## Hepoxilin B3

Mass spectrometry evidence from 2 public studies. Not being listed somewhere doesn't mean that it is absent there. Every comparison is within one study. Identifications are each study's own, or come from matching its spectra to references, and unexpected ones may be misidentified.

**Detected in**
• heart (Mus musculus); 1 study

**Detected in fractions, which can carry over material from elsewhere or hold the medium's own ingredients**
• platelets, platelet releasate (Homo sapiens); 1 study

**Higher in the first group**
• 1 µM ionomycin (15 min) vs DMSO vehicle control [releasate supernatant of size-exclusion-purified human blood platelets]: 14x (n=24)